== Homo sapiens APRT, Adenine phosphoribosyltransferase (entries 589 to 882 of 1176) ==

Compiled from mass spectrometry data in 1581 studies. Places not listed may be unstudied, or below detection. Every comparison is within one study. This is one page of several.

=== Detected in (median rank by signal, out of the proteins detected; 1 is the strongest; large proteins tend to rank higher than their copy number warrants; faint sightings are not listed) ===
- ALL-SIL cells	rank 900 of 3300 (1 study)
- tubulointerstitium	rank 560 of 1300 (1 study)
- HFF-1 cells (Homo sapiens with Monkeypox virus)	rank 870 of 3000 (1 study)
- PNT1A cells	rank 1100 of 5300 (1 study)
- CA1 region of hippocampus	rank 1200 of 5300 (1 study)
- SW1990 cells	rank 1300 of 7000 (1 study)
- Huh7 cells (Homo sapiens with Poliovirus)	rank 670 of 1800 (1 study)
- melanoma tumor	rank 820 of 2700 (1 study)
- neural progenitor cells	rank 1200 of 5700 (5 studies, 600 to 3500)
- alveoli	rank 600 of 1400 (1 study)
- mammary epithelial and breast cancer cell lines	rank 1000 of 4300 (1 study)
- OCI-AML5 cells	rank 1200 of 5900 (1 study)
- Huh7 cells (Homo sapiens with Severe acute respiratory syndrome coronavirus 2)	rank 1200 of 5900 (2 studies, 1000 to 1400)
- follicular fluid	rank 500 of 980 (1 study)
- left ventricle	rank 1100 of 5000 (5 studies, 860 to 2800)
- A1847 cells	rank 1100 of 4400 (1 study)
- myoblasts	rank 830 of 2700 (2 studies, 610 to 1100)
- MKL-1 cells (Homo sapiens with Merkel cell polyomavirus)	rank 1000 of 3900 (1 study)
- UPMD2 cells	rank 910 of 3200 (1 study)
- kidney tubular epithelial cells	rank 1600 of 9200 (1 study)
- lens	rank 510 of 980 (1 study)
- MDA-MB-231 cells	rank 1000 of 4100 (40 studies, middle half 760 to 1300)
- brain	rank 1100 of 4500 (4 studies, 670 to 1700)
- olfactory mucosa	rank 940 of 3300 (1 study)
- A549 cells (Homo sapiens with Simian adenovirus Y25 with Severe acute respiratory syndrome coronavirus 2)	rank 1300 of 6400 (1 study)
- SK-N-SH cells	rank 940 of 3300 (1 study)
- oral squamous cell carcinoma tissue	rank 680 of 1700 (1 study)
- PLB-985 cells	rank 1300 of 5900 (1 study)
- OKF6/TERT1 cells	rank 1100 of 4100 (1 study)
- decidua	rank 720 of 1900 (1 study)
- SK-MEL-239 cells	rank 1100 of 4700 (1 study)
- A431 cells	rank 1300 of 6200 (4 studies, 320 to 2300)
- CHME3 cells	rank 1000 of 3800 (1 study)
- SW1710 cells	rank 840 of 2500 (1 study)
- drain fluid	rank 640 of 1500 (1 study)
- glomerulus	rank 710 of 1800 (5 studies, 250 to 930)
- liver microtissues	rank 610 of 1300 (1 study)
- carotid artery	rank 780 of 2200 (1 study)
- cervical squamous cell carcinoma cells	rank 1300 of 6300 (1 study)
- Ishikawa cells	rank 1200 of 5400 (2 studies, 800 to 1700)
- pericytes	rank 1400 of 6500 (1 study)
- Purkinje cells	rank 980 of 3400 (1 study)
- gingiva	rank 640 of 1400 (1 study)
- BEAS-2B cells	rank 850 of 2500 (3 studies, 550 to 1000)
- glioma stem cells	rank 1600 of 8500 (2 studies, 870 to 2300)
- A673 cells	rank 1300 of 5900 (2 studies, 1100 to 1500)
- vertebral bone marrow	rank 470 of 760 (1 study)
- ReN-derived astrocytes	rank 830 of 2300 (1 study)
- A431/CCKBR cells	rank 1000 of 3500 (1 study)
- temporal artery	rank 1100 of 4200 (1 study)
- HFF-1 cells (Homo sapiens with Human betaherpesvirus 5)	rank 1200 of 5100 (1 study)
- ileum	rank 1000 of 3500 (1 study)
- fibroblasts (Homo sapiens with human cytomegalovirus)	rank 1400 of 6600 (1 study)
- distal colon	rank 690 of 1600 (1 study)
- stem cell-derived cardiomyocyte aggregates	rank 1100 of 4000 (1 study)
- entorhinal cortex	rank 1200 of 4800 (1 study)
- iPSC-derived myoblasts	rank 1300 of 5700 (1 study)
- cytotrophoblast progenitor cells	rank 940 of 2900 (1 study)
- SW48 cells	rank 1000 of 3400 (1 study)
- OMM2.5 cells	rank 1000 of 3400 (1 study)
- induced neurons	rank 1300 of 5900 (5 studies, 490 to 2000)
- SK-BR-3 cells	rank 1300 of 5600 (3 studies, 310 to 1600)
- iPSC-derived dopaminergic neurons	rank 1700 of 8800 (1 study)
- lymphoblastoid cells	rank 1100 of 3600 (2 studies, 530 to 1600)
- MOLT-4 cells	rank 1300 of 5600 (2 studies, 1300 to 1400)
- bile duct	rank 930 of 2800 (2 studies, 550 to 1300)
- white matter	rank 990 of 3100 (4 studies, 680 to 2800)
- bone marrow stromal stem cells	rank 1100 of 3700 (1 study)
- SK-N-SH cells (Homo sapiens with West Nile virus)	rank 1000 of 3200 (1 study)
- pericytes (Homo sapiens with Human immunodeficiency virus 1 with Severe acute respiratory syndrome coronavirus 2)	rank 1500 of 6500 (1 study)
- mural thrombus	rank 760 of 1700 (1 study)
- double-positive cells	rank 1400 of 5800 (1 study)
- foreskin fibroblasts	rank 1000 of 3000 (3 studies, 750 to 3500)
- tumor	rank 1400 of 6200 (1 study)
- OCI cells	rank 980 of 2900 (1 study)
- MDA-MB-231-LM2 cells	rank 1400 of 5600 (1 study)
- placenta	rank 730 of 1600 (3 studies, 610 to 950)
- SK-HEP-1 cells	rank 1100 of 3600 (1 study)
- HLE-B3 cells	rank 1300 of 4600 (1 study)
- SK-N-BE(2) cells (Homo sapiens with Human alphaherpesvirus 3)	rank 1400 of 5600 (1 study)
- proximal colon	rank 730 of 1600 (1 study)
- ARPE-19 cells	rank 1500 of 6600 (2 studies, 500 to 2500)
- leukocytes	rank 550 of 880 (1 study)
- QH cells	rank 1100 of 3500 (1 study)
- cancer-associated fibroblasts	rank 1500 of 6700 (2 studies, 1300 to 1800)
- H1944 cells	rank 960 of 2700 (1 study)
- thoracic aorta	rank 1500 of 6800 (1 study)
- SU.86.86 cells	rank 1700 of 7900 (1 study)
- SK-N-SH cells (Homo sapiens with Japanese encephalitis virus)	rank 1100 of 3200 (1 study)
- T-ALL cells	rank 1300 of 4800 (2 studies, 1200 to 1400)
- NP/inner annulus fibrosus	rank 600 of 990 (1 study)
- trophoblast stem cells	rank 1400 of 5200 (2 studies, 470 to 2300)
- GAMG cells	rank 1600 of 7000 (2 studies, 1500 to 1700)
- SF188 cells	rank 1000 of 2800 (1 study)
- epiretinal membrane	rank 650 of 1200 (1 study)
- hTERT RPE-1 cells	rank 1600 of 7100 (3 studies, 790 to 2000)
- HK-2 cells (Homo sapiens with Severe acute respiratory syndrome coronavirus 2)	rank 1300 of 4300 (1 study)
- urothelial tumor cells	rank 1200 of 3700 (1 study)
- iPSC-derived retinal pigment epithelium	rank 1700 of 7600 (1 study)
- frontal cortex	rank 1200 of 3900 (4 studies, 780 to 2500)
- pericytes (Homo sapiens with Severe acute respiratory syndrome coronavirus 2)	rank 1600 of 6500 (1 study)
- T2 cells	rank 1300 of 4700 (1 study)
- sweat	rank 590 of 920 (2 studies, 580 to 600)
- endometrial stromal cells	rank 700 of 1300 (1 study)
- metastatic tumor	rank 890 of 2100 (1 study)
- right atrium	rank 1400 of 5200 (2 studies, 850 to 2000)
- terminal ileum	rank 770 of 1500 (1 study)
- myoblasts (Homo sapiens with Zika virus)	rank 1100 of 3300 (1 study)
- NCI-H1568 cells	rank 1700 of 7200 (1 study)
- visceral adipose tissue	rank 940 of 2300 (3 studies, 830 to 1300)
- dental pulp	rank 580 of 870 (1 study)
- amygdala	rank 820 of 1700 (1 study)
- acute myeloid leukemia cells	rank 1300 of 4300 (1 study)
- perirhinal cortex	rank 1400 of 4900 (1 study)
- astrocytes	rank 1400 of 4800 (2 studies, 560 to 2200)
- right ventricle myocardium	rank 1000 of 2600 (1 study)
- LOUCY cells	rank 1200 of 3600 (1 study)
- endometrium	rank 1300 of 4000 (1 study)
- brainstem	rank 1300 of 4000 (1 study)
- neural stem cell spheroids	rank 1000 of 2600 (1 study)
- Huh7 cells (Homo sapiens with Dengue virus)	rank 870 of 1800 (1 study)
- LX-2 cells	rank 1700 of 7300 (2 studies, 1500 to 2000)
- HFFF-TERT fibroblasts (Homo sapiens with human cytomegalovirus)	rank 1500 of 5800 (1 study)
- stem cell-derived cerebral organoids	rank 1500 of 5600 (1 study)
- middle temporal gyrus	rank 1200 of 3200 (1 study)
- HFFF-TERT fibroblasts	rank 1700 of 6900 (2 studies, 1000 to 2400)
- hepatic stellate cells	rank 1700 of 6400 (1 study)
- hippocampus	rank 1300 of 4200 (3 studies, 1200 to 1400)
- BxPC-3 cells	rank 1200 of 3300 (3 studies, 840 to 1200)
- occipital cortex	rank 1300 of 3800 (1 study)
- 3D intestinal model	rank 680 of 1100 (1 study)
- urothelial tumoroids	rank 1300 of 3800 (1 study)
- MO3.13 cells	rank 940 of 2000 (3 studies, 760 to 960)
- neurons	rank 1600 of 5800 (1 study)
- myotubes	rank 1100 of 2500 (3 studies, 600 to 1300)
- interventricular septum	rank 1600 of 5400 (1 study)
- BPH1 cells	rank 840 of 1600 (1 study)
- cerebellum	rank 1300 of 3700 (5 studies, 990 to 1900)
- seminal vesicle	rank 910 of 1800 (1 study)
- CD8+ T cell clones	rank 1100 of 2800 (1 study)
- iPSC-derived neural stem cells (Homo sapiens with Dengue virus)	rank 830 of 1500 (1 study)
- RKO cells	rank 1600 of 5600 (8 studies, middle half 1200 to 2500)
- luminal progenitor cells	rank 1600 of 5800 (1 study)
- craniopharyngioma	rank 1300 of 3600 (1 study)
- HCA2 fibroblasts	rank 960 of 2000 (1 study)
- dentate gyrus	rank 1500 of 4900 (1 study)
- SGBS preadipocytes	rank 1100 of 2600 (1 study)
- sensorimotor cortex	rank 1200 of 3200 (1 study)
- glioblastoma tumor	rank 1200 of 3100 (1 study)
- cerebral cortex	rank 1600 of 5500 (5 studies, 780 to 2500)
- kidney organoids	rank 1400 of 3800 (2 studies, 900 to 1800)
- SNU-C5 cells (Homo sapiens with Escherichia coli)	rank 2100 of 9100 (1 study)
- triple-negative breast cancer cells	rank 1000 of 2300 (1 study)
- blastocyst	rank 1700 of 5800 (1 study)
- RD cells (Homo sapiens with Enterovirus A71)	rank 1100 of 2600 (1 study)
- UPMM2 cells	rank 1200 of 3000 (1 study)
- NALM-6 cells	rank 2000 of 8100 (1 study)
- HFFF-TERT fibroblasts (Homo sapiens with Vaccinia virus)	rank 1900 of 6900 (2 studies, 1200 to 2500)
- urothelial cells	rank 1900 of 7500 (1 study)
- HPAC cells	rank 1100 of 2400 (3 studies, 410 to 1100)
- bronchial epithelial cells (Homo sapiens with Severe acute respiratory syndrome-related coronavirus)	rank 1700 of 5400 (1 study)
- 3D intestinal model (Homo sapiens with Entamoeba histolytica)	rank 790 of 1200 (1 study)
- skeletal muscle fibers	rank 1000 of 2200 (3 studies, 610 to 1100)
- cultured breast cell line	rank 1900 of 6900 (1 study)
- HPNE cells	rank 1600 of 4900 (1 study)
- bronchial epithelial cells (Homo sapiens with Severe acute respiratory syndrome coronavirus 2)	rank 1700 of 5400 (1 study)
- pancreatic ductal adenocarcinoma cells	rank 860 of 1400 (1 study)
- left atrial appendage	rank 1100 of 2200 (1 study)
- C-33 A cells	rank 850 of 1400 (1 study)
- menstrual blood-derived mesenchymal stem cells	rank 830 of 1300 (1 study)
- retina	rank 1500 of 4100 (2 studies, 500 to 2500)
- olfactory bulb	rank 1300 of 3000 (2 studies, 1200 to 1400)
- urothelial cells (Homo sapiens with BK polyomavirus)	rank 2000 of 7500 (1 study)
- PeTa cells	rank 1400 of 3700 (1 study)
- SNU-C5 cells	rank 2100 of 8000 (1 study)
- WaGa cells (Homo sapiens with Merkel cell polyomavirus)	rank 1500 of 4200 (1 study)
- synovial membrane	rank 2000 of 7000 (1 study)
- glioblastoma stem cells	rank 1400 of 3400 (1 study)
- mitral valve	rank 1300 of 3000 (1 study)
- COR-L24 cells	rank 2200 of 8500 (1 study)
- alveolar type 2 epithelial cells	rank 1200 of 2600 (1 study)
- cortical neurons	rank 1100 of 2200 (1 study)
- skeletal muscle	rank 1200 of 2400 (13 studies, middle half 920 to 1200)
- SK-N-SH cells (Homo sapiens with Severe acute respiratory syndrome coronavirus 2)	rank 1600 of 4600 (1 study)
- 3D bone model	rank 1400 of 3300 (1 study)
- gastric tumor stroma	rank 950 of 1500 (1 study)
- right atrial appendage	rank 1500 of 3900 (1 study)
- SK-MEL-147 cells	rank 2200 of 8000 (1 study)
- Mast97 cells	rank 2300 of 8700 (1 study)
- heart	rank 1300 of 2800 (5 studies, 570 to 1800)
- MAST109 cells	rank 2300 of 8700 (1 study)
- iPSC-derived neural stem cells	rank 940 of 1500 (1 study)
- bronchial epithelial cells	rank 1500 of 3700 (3 studies, 450 to 1900)
- iPSC-derived neural stem cells (Homo sapiens with Zika virus)	rank 950 of 1500 (1 study)
- amniotic fluid cells	rank 1200 of 2200 (2 studies, 900 to 1400)
- infected red blood cells (Plasmodium falciparum with Homo sapiens)	rank 1100 of 1900 (1 study)
- differentiated SH-SY5Y cells	rank 900 of 1300 (1 study)
- placental villi (Homo sapiens with Zika virus)	rank 1400 of 3200 (1 study)
- nasal mucosa	rank 1200 of 2400 (2 studies, 480 to 2000)
- KCNR cells	rank 2400 of 8700 (1 study)
- UPMM3 cells	rank 1400 of 3200 (1 study)
- MEL202 R625G-DEG cells	rank 2300 of 7900 (1 study)
- outer annulus fibrosus	rank 1000 of 1500 (1 study)
- PEO1 cells	rank 2000 of 6300 (1 study)
- midbrain organoids	rank 2100 of 6300 (1 study)
- WM-266-4 cells	rank 1300 of 2500 (1 study)
- proximal tubular epithelial cells	rank 2100 of 6400 (1 study)
- NUGC-4 cells	rank 1300 of 2300 (1 study)
- HFE cells	rank 1100 of 1700 (1 study)
- ERα-CALUX cells	rank 1800 of 4700 (1 study)
- metastatic pancreatic ductal adenocarcinoma tumor	rank 2200 of 7000 (1 study)
- UM-UC-3 cells	rank 1700 of 4100 (2 studies, 500 to 2900)
- oocytes	rank 1200 of 1900 (1 study)
- MRC-5 cells	rank 1600 of 3500 (3 studies, 730 to 2300)
- iPSC-derived astrocytes (Homo sapiens with JC polyomavirus)	rank 2300 of 7600 (1 study)
- iris	rank 1400 of 2800 (1 study)
- cortical organoids	rank 1900 of 4900 (4 studies, 1200 to 2500)
- myocardium	rank 1400 of 2800 (1 study)
- JJN-3 cells	rank 2500 of 8400 (1 study)
- induced hepatocytes	rank 2100 of 5900 (1 study)
- medulla oblongata	rank 1500 of 2900 (1 study)
- 1BR3-hTERT cells	rank 2300 of 7400 (1 study)
- astrocytes (Homo sapiens with Severe acute respiratory syndrome coronavirus 2)	rank 2000 of 5600 (1 study)
- HFFF2 cells	rank 2200 of 6700 (1 study)
- mesangial cells	rank 2300 of 6800 (1 study)
- testis	rank 2100 of 5700 (1 study)
- NB1 cells	rank 2600 of 8300 (2 studies, 620 to 4600)
- premotor cortex	rank 1700 of 3700 (1 study)
- C-28/I2 cells	rank 1800 of 3800 (1 study)
- prefrontal cortex	rank 2100 of 5100 (2 studies, 840 to 3300)
- SW480 and SW620 cells	rank 1800 of 3700 (1 study)
- NLF cells	rank 1800 of 3600 (1 study)
- VM-Cub-1 cells	rank 1400 of 2400 (1 study)
- cardiac microtissue	rank 1700 of 3300 (1 study)
- soleus muscle	rank 2000 of 4700 (2 studies, 700 to 3300)
- DAOY cells	rank 2300 of 5900 (2 studies, 1000 to 3500)
- renal proximal tubular epithelial cells (Homo sapiens with BK polyomavirus)	rank 2600 of 7500 (1 study)
- glioblastoma primary cells	rank 1700 of 3200 (1 study)
- ovarian clear cell carcinoma cells	rank 2300 of 6100 (1 study)
- GP2d cells	rank 2300 of 6200 (1 study)
- MRC-5 cells (Homo sapiens with Simian adenovirus Y25 with Severe acute respiratory syndrome coronavirus 2)	rank 2300 of 5900 (1 study)
- KBM-7 cells	rank 2600 of 7500 (1 study)
- renal proximal tubular epithelial cells	rank 2600 of 7500 (1 study)
- pancreatic β-like cell spheroids	rank 1500 of 2400 (1 study)
- TEX cells	rank 2500 of 6800 (1 study)
- iPSC-derived neural cells	rank 2700 of 8300 (1 study)
- HFFF2 cells (Homo sapiens with Human betaherpesvirus 5)	rank 2500 of 6800 (1 study)
- placental villi	rank 1700 of 3200 (1 study)
- OV231 cells	rank 2600 of 7200 (1 study)
- fibroblasts	rank 2500 of 6800 (5 studies, 540 to 4400)
- CuFi-5 cells	rank 1900 of 3700 (1 study)
- NBL-S cells	rank 2000 of 3900 (1 study)
- astrocytes (Homo sapiens with Human immunodeficiency virus 1 with Severe acute respiratory syndrome coronavirus 2)	rank 2300 of 5600 (1 study)
- RC-K8 cells	rank 2800 of 7800 (1 study)
- diffuse intrinsic pontine glioma cells	rank 1600 of 2600 (1 study)
- HBLAK cells	rank 1600 of 2400 (1 study)
- HSC-6 cells	rank 1800 of 3200 (1 study)
- Huh7 cells (Homo sapiens with MERS coronavirus)	rank 2700 of 6900 (1 study)
- dorsolateral prefrontal cortex	rank 1700 of 2800 (1 study)
- NCI-H929 cells	rank 3100 of 8500 (1 study)
- HCCLM3 cells	rank 2700 of 5800 (1 study)
- HFFF-TERT fibroblasts (Homo sapiens with Human betaherpesvirus 5)	rank 2900 of 7000 (2 studies, 2400 to 3400)
- hippocampal graft (Homo sapiens with Mus musculus)	rank 3000 of 7600 (1 study)
- pluripotent stem cell-derived neurons	rank 2200 of 4100 (1 study)
- parietal cortex	rank 2100 of 3700 (1 study)
- temporal lobe	rank 2200 of 3800 (1 study)
- intracellular in epithelial cells (Pseudomonas aeruginosa with Homo sapiens)	rank 2300 of 4200 (1 study)
- iPSC-derived neuronal cells	rank 3100 of 7600 (1 study)
- fibroblasts (Homo sapiens with Murine respirovirus)	rank 3100 of 7300 (1 study)
- AC16 cells (Homo sapiens with Severe acute respiratory syndrome coronavirus 2)	rank 2400 of 4400 (1 study)
- N/TERT-1 keratinocytes	rank 3100 of 6900 (1 study)
- temporal cortex	rank 2600 of 4800 (2 studies, 2400 to 2700)
- naive pluripotent stem cells	rank 2500 of 4300 (1 study)
- SCC-25 cells	rank 2200 of 3300 (1 study)
- HSMM-C3 cells	rank 2400 of 4100 (1 study)
- LM2 cells	rank 3300 of 7400 (1 study)
- H460 cells	rank 2600 of 4800 (2 studies, 2000 to 3300)
- bladder cancer cell lines	rank 2700 of 4900 (1 study)
- HFF cells infected with parasites (Toxoplasma gondii with Homo sapiens)	rank 2500 of 4000 (1 study)
- Hs 578T cells	rank 3100 of 5800 (1 study)
- embryoid bodies	rank 3500 of 7200 (1 study)
- OCI-Ly1 cells	rank 3600 of 7900 (1 study)
- fibroblasts (Homo sapiens with Human betaherpesvirus 5)	rank 3400 of 6900 (1 study)
- pleura	rank 3100 of 5500 (1 study)
- HaCaT cells (Homo sapiens with Human alphaherpesvirus 1)	rank 3200 of 5800 (1 study)
- germinal vesicle oocytes	rank 3400 of 6000 (1 study)
- iPSC-derived cardioids	rank 2900 of 4600 (1 study)
- liver sinusoidal endothelial cells	rank 3700 of 6800 (1 study)
- D283 Med cells	rank 4700 of 9600 (1 study)
- 2-cell embryo	rank 3900 of 6100 (1 study)
- K029A cells	rank 4100 of 6600 (1 study)

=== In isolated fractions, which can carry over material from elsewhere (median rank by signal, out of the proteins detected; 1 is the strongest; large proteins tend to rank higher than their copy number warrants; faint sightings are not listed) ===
- HEK293F cells, cytosol	rank 130 of 2900 (1 study)
- activated naive B cells, cytoplasm	rank 71 of 560 (1 study)
- engineered vascular tissue, ECM-enriched extract (guanidine)	rank 270 of 7800 (1 study)